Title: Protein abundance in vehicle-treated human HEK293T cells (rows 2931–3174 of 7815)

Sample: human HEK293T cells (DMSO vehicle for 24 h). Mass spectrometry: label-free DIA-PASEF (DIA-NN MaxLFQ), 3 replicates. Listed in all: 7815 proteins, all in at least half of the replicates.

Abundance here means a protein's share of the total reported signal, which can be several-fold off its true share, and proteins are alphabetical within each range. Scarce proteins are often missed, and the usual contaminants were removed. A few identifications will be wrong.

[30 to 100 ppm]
• AAMP – Angio-associated migratory cell protein [Q13685]
• ABCC1 – Multidrug resistance-associated protein 1 [P33527]
• ABI2 – Abl interactor 2 [Q9NYB9]
• ADPRS – ADP-ribosylhydrolase ARH3 [Q9NX46]
• AGPAT4 – 1-acyl-sn-glycerol-3-phosphate acyltransferase delta [Q9NRZ5]
• AHDC1 – Transcription factor Gibbin [Q5TGY3]
• ALKBH5 – RNA demethylase ALKBH5 [Q6P6C2]
• APOBEC3C – DNA dC->dU-editing enzyme APOBEC-3C [Q9NRW3]
• ARAF – Serine/threonine-protein kinase A-Raf [P10398]
• ARFIP1 – Arfaptin-1 [P53367]
• ARHGEF1 – Rho guanine nucleotide exchange factor 1 [Q92888]
• ARHGEF12 – Rho guanine nucleotide exchange factor 12 [Q9NZN5]
• ARID2 – AT-rich interactive domain-containing protein 2 [Q68CP9]
• ARPC5 – Actin-related protein 2/3 complex subunit 5 [O15511]
• ATG2B – Autophagy-related protein 2 homolog B [Q96BY7]
• BABAM1 – BRISC and BRCA1-A complex member 1 [Q9NWV8]
• BCR – Breakpoint cluster region protein [P11274]
• BICD2 – Protein bicaudal D homolog 2 [Q8TD16]
• BIN1 – Myc box-dependent-interacting protein 1 [O00499]
• BOLA2 – BolA-like protein 2 [Q9H3K6]
• BRD1 – Bromodomain-containing protein 1 [O95696]
• BRD3 – Bromodomain-containing protein 3 [Q15059]
• BTAF1 – TATA-binding protein-associated factor 172 [O14981]
• C11orf54 – Ester hydrolase C11orf54 [Q9H0W9]
• C11orf68 – UPF0696 protein C11orf68 [Q9H3H3]
• CC2D1A – Coiled-coil and C2 domain-containing protein 1A [Q6P1N0]
• CCDC134 – Coiled-coil domain-containing protein 134 [Q9H6E4]
• CCNK – Cyclin-K [O75909]
• CDK6 – Cyclin-dependent kinase 6 [Q00534]
• CEMIP2 – Cell surface hyaluronidase CEMIP2 [Q9UHN6]
• CHD3 – Chromodomain-helicase-DNA-binding protein 3 [Q12873]
• CHEK1 – Serine/threonine-protein kinase Chk1 [O14757]
• CLCC1 – Chloride channel CLIC-like protein 1 [Q96S66]
• CLYBL – Citramalyl-CoA lyase, mitochondrial [Q8N0X4]
• CNOT10 – CCR4-NOT transcription complex subunit 10 [Q9H9A5]
• COG4 – Conserved oligomeric Golgi complex subunit 4 [Q9H9E3]
• COG6 – Conserved oligomeric Golgi complex subunit 6 [Q9Y2V7]
• COMMD8 – COMM domain-containing protein 8 [Q9NX08]
• COMT – Catechol O-methyltransferase [P21964]
• COPS8 – COP9 signalosome complex subunit 8 [Q99627]
• COQ5 – 2-methoxy-6-polyprenyl-1,4-benzoquinol methylase, mitochondrial [Q5HYK3]
• CRAT – Carnitine O-acetyltransferase [P43155]
• CTCF – Transcriptional repressor CTCF [P49711]
• CTSC – Dipeptidyl peptidase 1 [P53634]
• CUX1 – Homeobox protein cut-like 1 [P39880]
• DAG1 – Dystroglycan 1 [Q14118]
• DDX59 – Probable ATP-dependent RNA helicase DDX59 [Q5T1V6]
• DGCR8 – Microprocessor complex subunit DGCR8 [Q8WYQ5]
• DHODH – Dihydroorotate dehydrogenase (quinone), mitochondrial [Q02127]
• DHX33 – ATP-dependent RNA helicase DHX33 [Q9H6R0]
• DIAPH3 – Protein diaphanous homolog 3 [Q9NSV4]
• DLG1 – Disks large homolog 1 [Q12959]
• DNAJC8 – DnaJ homolog subfamily C member 8 [O75937]
• DPH2 – 2-(3-amino-3-carboxypropyl)histidine synthase subunit 2 [Q9BQC3]
• DSE – Dermatan-sulfate epimerase [Q9UL01]
• DUS2 – tRNA-dihydrouridine(20) synthase [NAD(P)+]-like [Q9NX74]
• EIPR1 – EARP and GARP complex-interacting protein 1 [Q53HC9]
• ELMO2 – Engulfment and cell motility protein 2 [Q96JJ3]
• EML2 – Echinoderm microtubule-associated protein-like 2 [O95834]
• FAHD1 – Oxaloacetate tautomerase FAHD1, mitochondrial [Q6P587]
• FBXO22 – F-box only protein 22 [Q8NEZ5]
• FBXO7 – F-box only protein 7 [Q9Y3I1]
• FKBP15 – FK506-binding protein 15 [Q5T1M5]
• FLAD1 – FAD synthase [Q8NFF5]
• FMNL3 – Formin-like protein 3 [Q8IVF7]
• FNBP1 – Formin-binding protein 1 [Q96RU3]
• FNBP4 – Formin-binding protein 4 [Q8N3X1]
• GFM2 – Ribosome-releasing factor 2, mitochondrial [Q969S9]
• GGT7 – Glutathione hydrolase 7 [Q9UJ14]
• GK – Glycerol kinase [P32189]
• GLCE – D-glucuronyl C5-epimerase [O94923]
• GMPR2 – GMP reductase 2 [Q9P2T1]
• GNAQ – Guanine nucleotide-binding protein G(q) subunit alpha [P50148]
• GNE – Bifunctional UDP-N-acetylglucosamine 2-epimerase/N-acetylmannosamine kinase [Q9Y223]
• GOLGA7 – Golgin subfamily A member 7 [Q7Z5G4]
• GOSR1 – Golgi SNAP receptor complex member 1 [O95249]
• GPN3 – GPN-loop GTPase 3 [Q9UHW5]
• GTPBP3 – 5-taurinomethyluridine-[tRNA] synthase subunit GTPB3, mitochondrial [Q969Y2]
• GTPBP8 – GTP-binding protein 8 [Q8N3Z3]
• HACD2 – Very-long-chain (3R)-3-hydroxyacyl-CoA dehydratase 2 [Q6Y1H2]
• HDAC3 – Histone deacetylase 3 [O15379]
• HEBP2 – Heme-binding protein 2 [Q9Y5Z4]
• HOXD13 – Homeobox protein Hox-D13 [P35453]
• HSD17B11 – Estradiol 17-beta-dehydrogenase 11 [Q8NBQ5]
• IMPACT – Protein IMPACT [Q9P2X3]
• IRF2BP1 – Interferon regulatory factor 2-binding protein 1 [Q8IU81]
• ISG20L2 – Interferon-stimulated 20 kDa exonuclease-like 2 [Q9H9L3]
• ITCH – E3 ubiquitin-protein ligase Itchy homolog [Q96J02]
• ITPA – Inosine triphosphate pyrophosphatase [Q9BY32]
• KIDINS220 – Kinase D-interacting substrate of 220 kDa [Q9ULH0]
• KLC4 – Kinesin light chain 4 [Q9NSK0]
• KPNA6 – Importin subunit alpha-7 [O60684]
• LAMC1 – Laminin subunit gamma-1 [P11047]
• LAMP1 – Lysosome-associated membrane glycoprotein 1 [P11279]
• LMAN2L – VIP36-like protein [Q9H0V9]
• LRRC57 – Leucine-rich repeat-containing protein 57 [Q8N9N7]
• LRWD1 – Leucine-rich repeat and WD repeat-containing protein 1 [Q9UFC0]
• LSM4 – U6 snRNA-associated Sm-like protein LSm4 [Q9Y4Z0]
• MAN1A2 – Mannosyl-oligosaccharide 1,2-alpha-mannosidase IB [O60476]
• MAP4K4 – Mitogen-activated protein kinase kinase kinase kinase 4 [O95819]
• MAPK9 – Mitogen-activated protein kinase 9 [P45984]
• ME1 – NADP-dependent malic enzyme [P48163]
• MECP2 – Methyl-CpG-binding protein 2 [P51608]
• MED23 – Mediator of RNA polymerase II transcription subunit 23 [Q9ULK4]
• METTL16 – RNA N(6)-adenosine-methyltransferase METTL16 [Q86W50]
• MFN1 – Mitofusin-1 [Q8IWA4]
• MIA2 – Melanoma inhibitory activity protein 2 [Q96PC5]
• MRPL28 – Large ribosomal subunit protein bL28m [Q13084]
• MSI2 – RNA-binding protein Musashi homolog 2 [Q96DH6]
• MVD – Diphosphomevalonate decarboxylase [P53602]
• NAA40 – N-alpha-acetyltransferase 40 [Q86UY6]
• NCAPG2 – Condensin-2 complex subunit G2 [Q86XI2]
• NDRG1 – Protein NDRG1 [Q92597]
• NECAP1 – Adaptin ear-binding coat-associated protein 1 [Q8NC96]
• NIBAN2 – Protein Niban 2 [Q96TA1]
• NIT1 – Deaminated glutathione amidase [Q86X76]
• NMD3 – 60S ribosomal export protein NMD3 [Q96D46]
• NOTCH2 – Neurogenic locus notch homolog protein 2 [Q04721]
• NPTN – Neuroplastin [Q9Y639]
• NR2F6 – Nuclear receptor subfamily 2 group F member 6 [P10588]
• NSMCE1 – Non-structural maintenance of chromosomes element 1 homolog [Q8WV22]
• NSUN6 – tRNA (cytosine(72)-C(5))-methyltransferase NSUN6 [Q8TEA1]
• NT5C3B – 7-methylguanosine phosphate-specific 5'-nucleotidase [Q969T7]
• NT5DC3 – 5'-nucleotidase domain-containing protein 3 [Q86UY8]
• OSBPL1A – Oxysterol-binding protein-related protein 1 [Q9BXW6]
• OTUD6B – Deubiquitinase OTUD6B [Q8N6M0]
• PANK4 – 4'-phosphopantetheine phosphatase [Q9NVE7]
• PCID2 – PCI domain-containing protein 2 [Q5JVF3]
• PCYOX1L – Prenylcysteine oxidase 1-like [Q8NBM8]
• PCYT1A – Choline-phosphate cytidylyltransferase A [P49585]
• PCYT2 – Ethanolamine-phosphate cytidylyltransferase [Q99447]
• PDPR – Pyruvate dehydrogenase phosphatase regulatory subunit, mitochondrial [Q8NCN5]
• PHF8 – Histone lysine demethylase PHF8 [Q9UPP1]
• PI4K2B – Phosphatidylinositol 4-kinase type 2-beta [Q8TCG2]
• PIP4P1 – Type 1 phosphatidylinositol 4,5-bisphosphate 4-phosphatase [Q86T03]
• PLBD2 – Putative phospholipase B-like 2 [Q8NHP8]
• PLPP6 – Polyisoprenoid diphosphate/phosphate phosphohydrolase PLPP6 [Q8IY26]
• POLD2 – DNA polymerase delta subunit 2 [P49005]
• POLR3A – DNA-directed RNA polymerase III subunit RPC1 [O14802]
• POLR3E – DNA-directed RNA polymerase III subunit RPC5 [Q9NVU0]
• POLR3H – DNA-directed RNA polymerase III subunit RPC8 [Q9Y535]
• POU2F2 – POU domain, class 2, transcription factor 2 [P09086]
• PPFIBP1 – Liprin-beta-1 [Q86W92]
• PPIL3 – Peptidyl-prolyl cis-trans isomerase-like 3 [Q9H2H8]
• PPM1B – Protein phosphatase 1B [O75688]
• PPM1E – Protein phosphatase 1E [Q8WY54]
• PPOX – Protoporphyrinogen oxidase [P50336]
• PPP1R8 – Nuclear inhibitor of protein phosphatase 1 [Q12972]
• PPP2R1B – Serine/threonine-protein phosphatase 2A 65 kDa regulatory subunit A beta isoform [P30154]
• PPP4C – Serine/threonine-protein phosphatase 4 catalytic subunit [P60510]
• PPP4R1 – Serine/threonine-protein phosphatase 4 regulatory subunit 1 [Q8TF05]
• PPP4R2 – Serine/threonine-protein phosphatase 4 regulatory subunit 2 [Q9NY27]
• PPWD1 – Peptidylprolyl isomerase domain and WD repeat-containing protein 1 [Q96BP3]
• PRKCA – Protein kinase C alpha type [P17252]
• PRKD3 – Serine/threonine-protein kinase D3 [O94806]
• PRKRA – Interferon-inducible double-stranded RNA-dependent protein kinase activator A [O75569]
• PRRC2A – Protein PRRC2A [P48634]
• PRUNE1 – Exopolyphosphatase PRUNE1 [Q86TP1]
• PSME4 – Proteasome activator complex subunit 4 [Q14997]
• PTP4A2 – Protein tyrosine phosphatase type IVA 2 [Q12974]
• PTPN23 – Tyrosine-protein phosphatase non-receptor type 23 [Q9H3S7]
• PTPRF – Receptor-type tyrosine-protein phosphatase F [P10586]
• QDPR – Dihydropteridine reductase [P09417]
• RABEP1 – Rab GTPase-binding effector protein 1 [Q15276]
• RABGAP1 – Rab GTPase-activating protein 1 [Q9Y3P9]
• RABGGTB – Geranylgeranyl transferase type-2 subunit beta [P53611]
• RACGAP1 – Rac GTPase-activating protein 1 [Q9H0H5]
• RAP2C – Ras-related protein Rap-2c [Q9Y3L5]
• RBM6 – RNA-binding protein 6 [P78332]
• RBPJ – Recombining binding protein suppressor of hairless [Q06330]
• REXO4 – RNA exonuclease 4 [Q9GZR2]
• RIOK3 – Serine/threonine-protein kinase RIO3 [O14730]
• RNGTT – mRNA-capping enzyme [O60942]
• RPAP1 – RNA polymerase II-associated protein 1 [Q9BWH6]
• RPP38 – Ribonuclease P protein subunit p38 [P78345]
• RWDD1 – RWD domain-containing protein 1 [Q9H446]
• SCAMP2 – Secretory carrier-associated membrane protein 2 [O15127]
• SCLY – Selenocysteine lyase [Q96I15]
• SDR39U1 – Epimerase family protein SDR39U1 [Q9NRG7]
• SEPTIN8 – Septin-8 [Q92599]
• SFSWAP – Splicing factor, suppressor of white-apricot homolog [Q12872]
• SGTB – Small glutamine-rich tetratricopeptide repeat-containing protein beta [Q96EQ0]
• SHTN1 – Shootin-1 [A0MZ66]
• SIX4 – Homeobox protein SIX4 [Q9UIU6]
• SKP2 – S-phase kinase-associated protein 2 [Q13309]
• SLC12A7 – Solute carrier family 12 member 7 [Q9Y666]
• SLC25A19 – Mitochondrial thiamine pyrophosphate carrier [Q9HC21]
• SLC33A1 – Acetyl-coenzyme A transporter 1 [O00400]
• SLC4A2 – Anion exchange protein 2 [P04920]
• SMAP1 – Stromal membrane-associated protein 1 [Q8IYB5]
• SMC5 – Structural maintenance of chromosomes protein 5 [Q8IY18]
• SMYD5 – Protein-lysine N-trimethyltransferase SMYD5 [Q6GMV2]
• SNX27 – Sorting nexin-27 [Q96L92]
• SNX30 – Sorting nexin-30 [Q5VWJ9]
• SPAG1 – Sperm-associated antigen 1 [Q07617]
• SPDL1 – Protein Spindly [Q96EA4]
• SPEN – Msx2-interacting protein [Q96T58]
• SPTLC2 – Serine palmitoyltransferase 2 [O15270]
• STAT3 – Signal transducer and activator of transcription 3 [P40763]
• STK3 – Serine/threonine-protein kinase 3 [Q13188]
• STX8 – Syntaxin-8 [Q9UNK0]
• SULT1A1 – Sulfotransferase 1A1 [P50225]
• SUN2 – SUN domain-containing protein 2 [Q9UH99]
• SYNGR2 – Synaptogyrin-2 [O43760]
• SYVN1 – E3 ubiquitin-protein ligase synoviolin [Q86TM6]
• TAF2 – Transcription initiation factor TFIID subunit 2 [Q6P1X5]
• TAF5 – Transcription initiation factor TFIID subunit 5 [Q15542]
• TAOK3 – Serine/threonine-protein kinase TAO3 [Q9H2K8]
• TBC1D10A – TBC1 domain family member 10A [Q9BXI6]
• TBC1D13 – TBC1 domain family member 13 [Q9NVG8]
• TBC1D5 – TBC1 domain family member 5 [Q92609]
• TBCC – Tubulin-specific chaperone C [Q15814]
• THADA – tRNA (32-2'-O)-methyltransferase regulator THADA [Q6YHU6]
• THNSL1 – Threonine synthase-like 1 [Q8IYQ7]
• TMEM177 – Transmembrane protein 177 [Q53S58]
• TMEM68 – DGAT1/2-independent enzyme synthesizing storage lipids [Q96MH6]
• TOR3A – Torsin-3A [Q9H497]
• TOX4 – TOX high mobility group box family member 4 [O94842]
• TRABD – TraB domain-containing protein [Q9H4I3]
• TRAPPC11 – Trafficking protein particle complex subunit 11 [Q7Z392]
• TRAPPC4 – Trafficking protein particle complex subunit 4 [Q9Y296]
• TRIM24 – Transcription intermediary factor 1-alpha [O15164]
• TRIP10 – Cdc42-interacting protein 4 [Q15642]
• TSEN34 – tRNA-splicing endonuclease subunit Sen34 [Q9BSV6]
• TSG101 – Tumor susceptibility gene 101 protein [Q99816]
• TTC27 – Tetratricopeptide repeat protein 27 [Q6P3X3]
• TTC38 – Tetratricopeptide repeat protein 38 [Q5R3I4]
• TWF1 – Twinfilin-1 [Q12792]
• UBE4B – Ubiquitin conjugation factor E4 B [O95155]
• UBP1 – Upstream-binding protein 1 [Q9NZI7]
• UNG – Uracil-DNA glycosylase [P13051]
• USP28 – Ubiquitin carboxyl-terminal hydrolase 28 [Q96RU2]
• VIRMA – Protein virilizer homolog [Q69YN4]
• VPS16 – Vacuolar protein sorting-associated protein 16 homolog [Q9H269]
• VPS53 – Vacuolar protein sorting-associated protein 53 homolog [Q5VIR6]
• WASHC5 – WASH complex subunit 5 [Q12768]
• WBP2 – WW domain-binding protein 2 [Q969T9]
• WDR48 – WD repeat-containing protein 48 [Q8TAF3]
• WDR74 – WD repeat-containing protein 74 [Q6RFH5]
• WDR89 – WD repeat-containing protein 89 [Q96FK6]
• ZBTB8OS – Protein archease [Q8IWT0]
• ZIC2 – Zinc finger protein ZIC 2 [O95409]
• ZNF280C – Zinc finger protein 280C [Q8ND82]
• ZNF330 – Zinc finger protein 330 [Q9Y3S2]